**MGAL_10B010794 (Nucleolin) in Mytilus galloprovincialis**

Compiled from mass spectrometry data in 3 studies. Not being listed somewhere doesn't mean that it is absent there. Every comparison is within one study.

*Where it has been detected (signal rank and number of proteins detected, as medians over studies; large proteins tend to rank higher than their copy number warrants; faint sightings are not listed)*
  gill — no. 400 of 3600 (1 study)
  oocytes — no. 800 of 2700 (1 study)
  hemocytes — no. 710 of 1100 (1 study)